# Enterococcus faecalis gmk (Guanylate kinase)

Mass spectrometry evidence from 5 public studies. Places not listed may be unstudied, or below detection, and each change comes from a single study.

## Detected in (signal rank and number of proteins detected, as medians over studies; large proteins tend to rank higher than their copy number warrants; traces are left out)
  biofilm (Proteus mirabilis with Enterococcus faecalis)	rank 500 of 5000 (1 study)
  cultured cells	rank 420 of 1700 (3 studies, 330 to 500)

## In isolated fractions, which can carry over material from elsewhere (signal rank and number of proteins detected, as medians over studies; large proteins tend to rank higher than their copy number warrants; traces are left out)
  cultured cells, soluble fraction	rank 290 of 1500 (1 study)